== Protein composition of the horse deep digital flexor tendon [1-391 of 3913] ==

The deep digital flexor tendon runs along the back of the horse's limb and flexes the distal joints, wrapping around sesamoid bones on its way to the coffin bone. Whole tendon from young and old horses was powdered, extracted in SDS and analysed by label-free data-independent acquisition mass spectrometry.

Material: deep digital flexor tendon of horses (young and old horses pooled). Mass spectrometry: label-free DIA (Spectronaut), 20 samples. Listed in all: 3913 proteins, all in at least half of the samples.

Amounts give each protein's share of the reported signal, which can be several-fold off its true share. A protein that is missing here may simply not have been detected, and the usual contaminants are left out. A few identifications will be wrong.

DCN (Decorin): 6.8%; PRELP (Proline and arginine rich end leucine rich repeat protein): 5.9%; LUM (Lumican): 4.8%; FMOD (Fibromodulin): 3.6%; HBA (Hemoglobin subunit alpha): 3.5%; HBB (Globin A1): 3.5%; COMP (Cartilage oligomeric matrix protein): 3.1%; COL6A2 (Collagen type VI alpha 2 chain): 2.7%; COL1A2 (Collagen alpha-2(I) chain): 2.4%; BGN (Biglycan): 2.3%; OGN (Mimecan): 2.1%; COL6A1 (Collagen type VI alpha 1 chain): 2%; ALB (Albumin): 1.8%; COL6A3 (Collagen type VI alpha 3 chain): 1.7%.
THBS4 (Thrombospondin 4): 1.5%; APOA1 (Apolipoprotein A-I): 1.4%; ACTB (Actin beta): 1.2%; COL1A1 (Collagen type I alpha 1 chain): 1.2%; VIM (Vimentin): 1.1%; TF (Serotransferrin): 1%; ANXA2 (Annexin): 0.99%; FN1 (Fibronectin): 0.81%; A0A3Q2GT62 (Histone H2A): 0.8%; S100A4 (Protein S100): 0.74%; CAT (Catalase): 0.63%; AHNAK (AHNAK nucleoprotein): 0.58%; MFGE8 (Milk fat globule EGF and factor V/VIII domain containing): 0.54%; CLU (Clusterin): 0.53%.
ANXA5 (Annexin): 0.47%; H9GZT5 (Ig-like domain-containing protein): 0.42%; CILP2 (Cartilage intermediate layer protein 2): 0.38%; LMNA (Lamin A/C): 0.37%; A0A3Q2I744 (Ig-like domain-containing protein): 0.36%; COL12A1 (Collagen type XII alpha 1 chain): 0.35%; SPI2 (Alpha-1-antitrypsin): 0.34%; ASPN (Asporin): 0.34%; GAPDH (Glyceraldehyde-3-phosphate dehydrogenase): 0.3%; TPM4 (Tropomyosin 4): 0.3%; HAPLN1 (Hyaluronan and proteoglycan link protein 1): 0.29%; PEBP1 (Phosphatidylethanolamine-binding protein 1): 0.29%; TGFBI (Transforming growth factor-beta-induced protein ig-h3): 0.28%; GSN (Gelsolin): 0.27%.
LOC100050685 (Carboxylic ester hydrolase): 0.26%; H2BC21 (Histone H2B): 0.26%; A0A9L0RSJ9 (Histone H4): 0.26%; ANGPTL7 (Angiopoietin like 7): 0.26%; HSPA8 (Heat shock cognate 71 kDa protein): 0.26%; AHSG (Alpha-2-HS-glycoprotein): 0.24%; H1-2 (H1.2 linker histone, cluster member): 0.24%; SELENBP1 (Methanethiol oxidase): 0.22%; ACTA2 (Actin, aortic smooth muscle): 0.22%; PKM (Pyruvate kinase): 0.21%; CILP (Cartilage intermediate layer protein): 0.21%; SOD3 (Superoxide dismutase): 0.21%; A1BG (Alpha-1-B glycoprotein): 0.21%; MYOC (Myocilin): 0.21%.
NUB1 (Negative regulator of ubiquitin like proteins 1): 0.21%; RPN1 (Dolichyl-diphosphooligosaccharide--protein glycosyltransferase subunit 1): 0.2%; TNC (Tenascin C): 0.2%; ANXA1 (Annexin A1): 0.19%; HSPA1A (Heat shock 70kDa protein 1A): 0.19%; S100A10 (Protein S100-A10): 0.19%; TUBB4B (Tubulin beta chain): 0.18%; RPS21 (40S ribosomal protein S21): 0.18%; SERPINC1 (Antithrombin-III): 0.18%; TAGLN (Transgelin): 0.17%; H1-1 (H1.1 linker histone, cluster member): 0.17%, seen in 16 of 20; THY1 (Thy-1 membrane glycoprotein): 0.17%; THBS1 (Thrombospondin 1): 0.17%; ENO1 (Alpha-enolase): 0.17%.
MYL6 (Myosin light polypeptide 6): 0.16%; ADIPOQ (Adiponectin, C1Q and collagen domain containing): 0.16%; FLNA (Filamin A): 0.16%; VCAN (Versican): 0.15%; SERPINF1 (Serpin family F member 1): 0.15%; YWHAB (14-3-3 protein beta/alpha): 0.14%; SOD2 (Superoxide dismutase): 0.14%; ACAN (Aggrecan): 0.14%; LOC100051754 (Prothymosin alpha): 0.14%; TAGLN2 (Transgelin): 0.13%; CDH13 (Cadherin-13): 0.13%; F6Y457 (Glyceraldehyde-3-phosphate dehydrogenase): 0.13%, seen in 18 of 20; COL2A1 (Collagen alpha-1(II) chain): 0.13%; CAVIN1 (Caveolae associated protein 1): 0.12%.
MYL9 (Myosin regulatory light polypeptide 9): 0.12%; ACTN4 (Alpha-actinin-4): 0.12%; EHD2 (EH domain containing 2): 0.12%; CAVIN3 (Caveolae associated protein 3): 0.12%; PPIE (Peptidyl-prolyl cis-trans isomerase E): 0.12%, seen in 19 of 20; YWHAZ (14-3-3 protein zeta/delta): 0.12%; A0A3Q2HRV7 (Profilin): 0.12%; HSPG2 (Heparan sulfate proteoglycan 2): 0.11%; A2M (Alpha-2-macroglobulin): 0.11%; ATP5F1B (ATP synthase subunit beta, mitochondrial): 0.11%; ACTG1 (Actin gamma 1): 0.11%; AMBP (Protein AMBP): 0.11%; FBN1 (Fibrillin 1): 0.11%; FGG (Fibrinogen gamma chain): 0.11%.
NIT2 (Omega-amidase NIT2): 0.11%; CFL2 (Cofilin-2): 0.11%; EEF1A1 (Elongation factor 1-alpha): 0.11%; SOD1 (Superoxide dismutase [Cu-Zn]): 0.11%; ITIH1 (Inter-alpha-trypsin inhibitor heavy chain H1): 0.11%; LOC100072592 (Purine nucleoside phosphorylase): 0.11%; TPM2 (Tropomyosin beta chain): 0.11%; HSPB1 (Heat shock protein beta-1): 0.1%; VTN (Vitronectin): 0.1%; TNXB (Tenascin XB): 0.1%; FGB (Fibrinogen beta chain): 0.1%; HMGB1 (High mobility group protein B1): 0.098%; GPX3 (Glutathione peroxidase): 0.096%; TXN (Thioredoxin): 0.095%.
ACTBL2 (Actin beta like 2): 0.095%; ITIH2 (Inter-alpha-trypsin inhibitor heavy chain 2): 0.095%; CALM1 (Calmodulin 1): 0.094%; HSP90AB1 (Heat shock protein HSP 90-beta): 0.093%; PGK1 (Phosphoglycerate kinase 1): 0.093%; H3-3A (Histone H3): 0.093%; S100A11 (Protein S100): 0.092%; LDHA (L-lactate dehydrogenase): 0.092%; TPI1 (Triosephosphate isomerase): 0.092%; PLS3 (Plastin-3): 0.091%; LCP1 (Lymphocyte cytosolic protein 1): 0.091%; HSP90B1 (Endoplasmin): 0.09%; LMNB2 (Lamin B2): 0.089%; TUBA1A (Tubulin alpha chain): 0.088%.
PPIA (Peptidyl-prolyl cis-trans isomerase): 0.086%; FGA (Fibrinogen alpha chain): 0.085%; CSRP1 (Cysteine and glycine-rich protein 1): 0.083%; KERA (Keratocan): 0.081%; LOC100067869 (Haptoglobin): 0.08%; MYH10 (Myosin heavy chain 10): 0.079%; FETUB (Fetuin B): 0.076%; APOH (Beta-2-glycoprotein 1): 0.076%; DPYSL2 (Dihydropyrimidinase-related protein 2): 0.073%; HRG (Histidine-rich glycoprotein): 0.072%; C3 (Complement C3): 0.072%; PRDX1 (Peroxiredoxin-1): 0.071%; CLEC3B (C-type lectin domain family 3 member B): 0.07%; PLEC (Plectin): 0.07%.
MDH2 (Malate dehydrogenase): 0.07%; ATP5F1A (ATP synthase subunit alpha): 0.07%; PGM1 (Phosphoglucomutase 1): 0.069%; CYB5R3 (NADH-cytochrome b5 reductase): 0.069%; COL3A1 (Collagen type III alpha 1 chain): 0.068%; PPIB (Peptidyl-prolyl cis-trans isomerase B): 0.067%; CD9 (Tetraspanin): 0.066%; IGHM (Immunoglobulin heavy constant mu): 0.065%; LOC100059533 (Glutathione S-transferase): 0.063%; RPS27A (Ubiquitin carboxyl extension protein 80): 0.063%; PRDX6 (Peroxiredoxin-6): 0.062%; LAMTOR3 (Ragulator complex protein LAMTOR3): 0.061%, seen in 19 of 20; TMSB4 (Thymosin beta-4): 0.061%; ABI3BP (ABI family member 3 binding protein): 0.06%.
CKAP4 (Cytoskeleton associated protein 4): 0.06%; LDHB (L-lactate dehydrogenase): 0.06%; RAB5A (RAB5A, member RAS onco family): 0.059%; TUBB (Tubulin beta chain): 0.059%; GOT1 (Aspartate aminotransferase): 0.059%; RAN (GTP-binding nuclear protein Ran): 0.059%; PDIA3 (Protein disulfide-isomerase): 0.058%; CFH (Sushi domain-containing protein): 0.058%; PYGB (Alpha-1,4 glucan phosphorylase): 0.058%; GNB1 (Guanine nucleotide-binding protein G(I)/G(S)/G(T) subunit beta-1): 0.058%; TNS2 (Tensin 2): 0.056%; VCL (Vinculin): 0.056%; TKT (Transketolase): 0.056%; MYH9 (Myosin-9): 0.055%.
LOC100058329 (Glutathione S-transferase): 0.055%; LGALS1 (Galectin): 0.055%; ASAP2 (ArfGAP with SH3 domain, ankyrin repeat and PH domain 2): 0.054%; PCOLCE (Procollagen C-endopeptidase enhancer): 0.054%; HTRA1 (HtrA serine peptidase 1): 0.053%; ALDOA (Fructose-bisphosphate aldolase): 0.053%; MDH1 (Malate dehydrogenase): 0.053%; HNRNPK (Heterogeneous nuclear ribonucleoprotein K): 0.053%; SH3BGRL (SH3 domain-binding glutamic acid-rich-like protein 1): 0.052%; MYL12B (Myosin light chain 12B): 0.052%; DPYSL3 (Dihydropyrimidinase like 3): 0.051%; LAMB2 (Laminin subunit beta 2): 0.051%; SERPIND1 (Serpin family D member 1): 0.051%; NID2 (Nidogen 2): 0.051%.
ACTN2 (Actinin alpha 2): 0.05%; FBLN1 (Fibulin-1): 0.05%; TMEM43 (Transmembrane protein 43): 0.05%; RAB7A (Ras-related protein Rab-7a): 0.049%; COL15A1 (Collagen type XV alpha 1 chain): 0.049%; PGAM1 (Phosphoglycerate mutase): 0.049%; RPS3 (Small ribosomal subunit protein uS3): 0.049%; RPSA (Small ribosomal subunit protein uS2): 0.049%; DES (Desmin): 0.048%; HSPA5 (78 kDa glucose-regulated protein): 0.048%; CAV1 (Caveolin-1): 0.048%; LAMC1 (Laminin subunit gamma 1): 0.047%; MAP4 (Microtubule-associated protein): 0.047%; CALR (Calreticulin): 0.047%.
PARK7 (protein deglycase): 0.047%; EMILIN1 (Elastin microfibril interfacer 1): 0.047%; LASP1 (LIM and SH3 domain protein 1): 0.046%; CHAD (Chondroadherin): 0.046%; A0A9L0SDG9 (Ig-like domain-containing protein): 0.046%; ANXA4 (Annexin): 0.046%; COL18A1 (Collagen type XVIII alpha 1 chain): 0.046%; TALDO1 (Transaldolase): 0.045%; CFL1 (Cofilin-1): 0.045%; HSP90AA1 (Heat shock protein HSP 90-alpha): 0.045%; MYADM (Myeloid associated differentiation marker): 0.045%; SYPL1 (Synaptophysin like 1): 0.044%; CRYAB (Alpha-crystallin B chain): 0.044%; CRIP2 (Cysteine-rich protein 2): 0.044%.
CALD1 (Caldesmon 1): 0.043%; VCP (Transitional endoplasmic reticulum ATPase): 0.043%; MSN (Moesin): 0.043%; ARHGDIA (Rho GDP-dissociation inhibitor 1): 0.043%; SFXN3 (Sidoreflexin): 0.042%; PFN1 (Profilin): 0.042%, seen in 18 of 20; IQGAP1 (IQ motif containing GTPase activating protein 1): 0.042%; S100A6 (Protein S100-A6): 0.042%; AGT (Angiotensinogen): 0.041%; RSU1 (Ras suppressor protein 1): 0.041%; AKR1B1 (Aldo-keto reductase family 1 member B1): 0.041%; LGALS3 (Galectin): 0.041%; SPTAN1 (Spectrin alpha, non-erythrocytic 1): 0.041%; RDX (Radixin): 0.04%.
AQP1 (Aquaporin-1): 0.04%; NT5E (5'-nucleotidase): 0.04%; SPTBN1 (Spectrin beta chain): 0.039%; GNAI2 (Guanine nucleotide-binding protein G(i) subunit alpha-2): 0.039%; A0A5F5PN84 (AHNAK nucleoprotein 2): 0.039%; HNRNPD (Heterogeneous nuclear ribonucleoprotein D): 0.039%; IMPA1 (Inositol-1-monophosphatase): 0.038%; NME1 (Nucleoside diphosphate kinase): 0.038%; GSTO1 (Glutathione S-transferase omega): 0.037%; YWHAE (14-3-3 protein epsilon): 0.037%; GDA (Guanine deaminase): 0.037%; CFB (Complement factor B): 0.037%; AEBP1 (AE binding protein 1): 0.036%; QSOX1 (Sulfhydryl oxidase): 0.036%.
CA1 (Carbonic anhydrase): 0.036%; DPT (Dermatopontin): 0.036%; PCBP1 (Poly(rC) binding protein 1): 0.036%; GOT2 (Aspartate aminotransferase, mitochondrial): 0.036%; SLC4A1 (Anion exchange protein): 0.035%; JCHAIN (Joining chain of multimeric IgA and IgM): 0.035%; AHCY (Adenosylhomocysteinase): 0.035%; VDAC2 (Voltage-dependent anion-selective channel protein 2): 0.035%; ALDH1A1 (aldehyde dehydrogenase (NAD(+))): 0.035%; TTR (Transthyretin): 0.035%; TPPP3 (Tubulin polymerization-promoting protein family member 3): 0.035%; SERPINB9 (Serpin family B member 9): 0.034%; UNC119B (Unc-119 lipid binding chaperone B): 0.034%, seen in 14 of 20; PCOLCE2 (Procollagen C-endopeptidase enhancer 2): 0.034%.
A0A3Q2I854 (IF rod domain-containing protein): 0.034%, seen in 19 of 20; CS (Citrate synthase): 0.034%; PRDX5 (Peroxiredoxin-5): 0.034%; TMPO (Thymopoietin): 0.033%; A0A3Q2LJM7 (Ig-like domain-containing protein): 0.033%; CFI (Complement factor I): 0.033%; MAMDC2 (MAM domain containing 2): 0.033%; ACTG2 (Actin, gamma-enteric smooth muscle): 0.033%, seen in 11 of 20; INHCA (Serotransferrin): 0.033%; STOM (Stomatin): 0.032%; CYP2U1 (3-hydroxyacyl-CoA dehydrogenase): 0.032%; WDR1 (WD repeat domain 1): 0.032%; CNDP2 (Cytosolic non-specific dipeptidase): 0.032%; ACTR2 (Actin-related protein 2): 0.032%.
HPX (Hemopexin): 0.032%; ATP1A1 (Sodium/potassium-transporting ATPase subunit alpha-1): 0.032%; S100A13 (S100 calcium binding protein A13): 0.031%; TARS2 (threonine--tRNA ligase): 0.031%, seen in 17 of 20; LOC100053468 (glutathione transferase): 0.031%; PDLIM1 (PDZ and LIM domain 1): 0.031%; ALDH2 (Aldehyde dehydrogenase, mitochondrial): 0.031%; RACK1 (Small ribosomal subunit protein RACK1): 0.031%; ANXA7 (Annexin): 0.031%; G6PC1 (Amine oxidase): 0.031%; ECM1 (Extracellular matrix protein 1): 0.031%; NME2 (Nucleoside diphosphate kinase): 0.031%; TYMP (Thymidine phosphorylase): 0.031%; LOC100052045 (Annexin): 0.031%.
HAPLN3 (Hyaluronan and proteoglycan link protein 3): 0.03%; MYH11 (Myosin-11): 0.03%; ACO2 (Aconitate hydratase, mitochondrial): 0.03%; ADK (Adenosine kinase): 0.03%; RAB8A (RAB8A, member RAS oncogene family): 0.03%; MFAP4 (Microfibril associated protein 4): 0.03%; F2 (Prothrombin): 0.029%; CLIC1 (Chloride intracellular channel protein 1): 0.029%; PRDX2 (Peroxiredoxin-2): 0.029%; LOC100068926 (Globin B1): 0.029%, seen in 19 of 20; C9 (Complement component C9): 0.029%; FLNB (Filamin B): 0.029%; RAP1B (small monomeric GTPase): 0.029%; LAMP2 (Lysosomal associated membrane protein 2): 0.029%.
SLC25A5 (ADP/ATP translocase): 0.029%; FBLN2 (Fibulin 2): 0.029%; SEPTIN7 (Septin): 0.028%; PGD (6-phosphogluconate dehydrogenase, decarboxylating): 0.028%; RHOC (Ras homolog family member C): 0.028%; HNRNPAB (Heteroous nuclear ribonucleoprotein A/B): 0.028%; LAMA5 (Laminin subunit alpha 5): 0.028%; P4HB (Protein disulfide-isomerase): 0.028%; EEF1G (Elongation factor 1-gamma): 0.028%; SERPING1 (Serpin family G member 1): 0.027%; BCAM (Basal cell adhesion molecule): 0.027%; CAP1 (Adenylyl cyclase-associated protein): 0.027%; COL4A1 (Collagen type IV alpha 1 chain): 0.027%; A0A3Q2L5E0 (Keratin, type I cytoskeletal 19): 0.027%.
PCBP2 (K Homology domain-containing protein): 0.027%; TPP1 (Tripeptidyl peptidase 1): 0.027%; ACTR3 (Actin-related protein 3): 0.027%; ST13 (ST13 Hsp70 interacting protein): 0.027%; YWHAG (14-3-3 protein gamma): 0.027%; P38029 (Alpha-1-antiproteinase 2): 0.027%; DDAH2 (dimethylargininase): 0.026%; DSTN (Destrin): 0.026%; APOA4 (Apolipoprotein A-IV): 0.026%; CD81 (CD81 molecule): 0.026%; CLTC (Clathrin heavy chain): 0.026%; ANXA11 (Annexin): 0.026%; RAB11A (Ras-related protein Rab-11A): 0.026%; SRSF1 (Serine/arginine-rich splicing factor 1): 0.026%.
LOX (Lysyl oxidase homolog): 0.026%; HSPA9 (Stress-70 protein, mitochondrial): 0.026%; F13A1 (Coagulation factor XIII A chain): 0.025%; RPLP0 (Large ribosomal subunit protein uL10): 0.025%; HSPD1 (60 kDa heat shock protein, mitochondrial): 0.025%; LPP (LIM domain containing preferred translocation partner in lipoma): 0.025%; ANXA6 (Annexin): 0.025%; CRABP1 (Cellular retinoic acid-binding protein 1): 0.025%; RPS16 (Small ribosomal subunit protein uS9): 0.024%; MFAP5 (Microfibril associated protein 5): 0.024%; OLFML1 (Olfactomedin like 1): 0.024%; HNRNPA3 (RRM domain-containing protein): 0.024%; FUS (FUS RNA binding protein): 0.024%; RBP4 (Retinol-binding protein 4): 0.024%.
FHL1 (Four and a half LIM domains 1): 0.024%; HMGB2 (High mobility group protein B2): 0.024%; COL14A1 (Collagen type XIV alpha 1 chain): 0.024%; RRAS (RAS related): 0.024%; HSPE1 (10 kDa heat shock protein, mitochondrial): 0.024%; LAMP1 (Lysosomal associated membrane protein 1): 0.024%; AAMDC (Adiposis associated Mth938 domain containing): 0.024%; EPB41L2 (Erythrocyte membrane protein band 4.1 like 2): 0.024%; EQMCE1 (MHC class I antigen 3.7): 0.023%; TMSB10 (Thymosin beta-10): 0.023%; DDT (D-dopachrome decarboxylase): 0.023%; CD44 (CD44 antigen): 0.023%; GLUD1 (Glutamate dehydrogenase 1, mitochondrial): 0.023%; SORBS2 (Sorbin and SH3 domain containing 2): 0.023%.
HADHB (Trifunctional enzyme subunit beta, mitochondrial): 0.023%; DDOST (Dolichyl-diphosphooligosaccharide--protein glycosyltransferase 48 kDa subunit): 0.023%; ADH5 (Alcohol dehydrogenase class-3): 0.023%; TINAGL1 (Tubulointerstitial nephritis antigen like 1): 0.023%; SET (SET nuclear proto-oncogene): 0.023%; PGM2 (Phosphoglucomutase 2): 0.023%; CA2 (Carbonic anhydrase): 0.023%; C2 (Complement C2): 0.023%; HNRNPA2B1 (Heterogeneous nuclear ribonucleoproteins A2/B1): 0.023%; BLVRB (Biliverdin reductase B): 0.023%; RAC3 (Rac family small GTPase 3): 0.023%; CAPZB (F-actin-capping protein subunit beta): 0.022%; RAB1B (small monomeric GTPase): 0.022%; RAC1 (Ras-related C3 botulinum toxin substrate 1): 0.022%.
MYO1C (Myosin IC): 0.022%; UGP2 (UTP--glucose-1-phosphate uridylyltransferase): 0.022%; LOC100049912 (Ras-related protein Rap-1A): 0.022%; AOC3 (Amine oxidase): 0.022%; TLN1 (Talin 1): 0.022%; H1-3 (H1.3 linker histone, cluster member): 0.021%; UBA1 (E1 ubiquitin-activating enzyme): 0.021%; MYH14 (Myosin heavy chain 14): 0.021%, seen in 14 of 20; H2AZ2 (Histone H2A): 0.021%; CD99 (CD99 molecule (Xg blood group)): 0.021%, seen in 16 of 20; CAPG (Capping actin protein, gelsolin like): 0.021%; LOC100050760 (Cystatin domain-containing protein): 0.021%; GC (Vitamin D-binding protein): 0.021%; ARPC1B (Actin related protein 2/3 complex subunit 1B): 0.021%.
TPM1 (Tropomyosin 1): 0.021%; CLIC4 (Chloride intracellular channel protein): 0.021%; SNX5 (Sorting nexin): 0.021%; GLT8D2 (Glycosyltransferase 8 domain containing 2): 0.021%, seen in 15 of 20; GSTM3 (Glutathione S-transferase): 0.021%; YWHAQ (14-3-3 protein theta): 0.021%; LAMA4 (Laminin subunit alpha 4): 0.021%; LOC100054601 (Xanthine dehydrogenase/oxidase): 0.021%; LAP3 (Cytosol aminopeptidase): 0.021%; VDAC1 (Voltage-dependent anion-selective channel protein 1): 0.02%; AKAP12 (A-kinase anchoring protein 12): 0.02%; TIMP3 (Metalloproteinase inhibitor 3): 0.02%; MATN4 (Matrilin 4): 0.02%.

Decorin, PRELP, lumican and fibromodulin head the list, followed by COMP, collagen VI chains, biglycan and thrombospondin-4, a typical tendon extracellular matrix. Hyaluronan and proteoglycan link protein 1 also appears, a protein usually linked to cartilage-like matrix. Haemoglobin and albumin come from blood in the tissue, and type I collagen is probably under-represented because it extracts poorly.